# Polar metabolites by HILIC negative mode in North Pacific Subtropical Gyre surface plankton at 06:00

The microbial community at 15 m in the open North Pacific Subtropical Gyre was collected on 0.2 µm filters, and its aqueous extract was measured by HILIC with targeted negative-mode mass spectrometry. These samples were taken at dawn.

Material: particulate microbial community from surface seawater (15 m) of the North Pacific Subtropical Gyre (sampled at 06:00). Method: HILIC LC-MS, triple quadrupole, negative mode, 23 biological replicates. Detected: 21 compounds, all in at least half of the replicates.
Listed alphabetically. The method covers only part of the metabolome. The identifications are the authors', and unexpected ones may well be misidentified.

  2,3-Dihydroxypropane-1-sulfonate
  Aconitic acid
  AMP
  cGMP
  Citric acid
  Cysteic acid
  Gluconic acid
  Glycerol 3-phosphate
  GMP
  Isethionic acid
  Phosphoglyceric acid
  Ribose 5-phosphate
  Sucrose
  Sulfolactic acid
  Taurine
  Thymidine
  Thymine
  Trehalose
  UDP-glucosamine
  UDP-glucose
  Uridine

The panel includes sugars and sugar nucleotides, nucleotides, central carbon intermediates such as citrate and phosphoglycerate, and several sulfonates, including DHPS, isethionate, cysteate and sulfolactate. Many of these sulfonates are made by phytoplankton and consumed by heterotrophic bacteria.